**Os08g0321000 Os08g0321000 protein in Oryza sativa**

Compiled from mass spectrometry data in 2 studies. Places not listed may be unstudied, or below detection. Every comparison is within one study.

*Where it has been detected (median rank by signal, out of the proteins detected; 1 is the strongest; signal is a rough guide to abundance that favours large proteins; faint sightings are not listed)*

  shoot — #840 of 4300 (1 study)
  shoot (Oryza sativa with Rhizoctonia solani) — #900 of 4300 (1 study)

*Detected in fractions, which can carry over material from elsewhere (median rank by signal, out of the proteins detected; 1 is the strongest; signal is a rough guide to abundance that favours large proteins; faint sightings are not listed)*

  shoot, extracellular vesicles — #30 of 3900 (1 study)
  shoot, extracellular vesicles (Oryza sativa with Rhizoctonia solani) — #98 of 3300 (1 study)
  mature grain, starch granules — #200 of 1200 (1 study)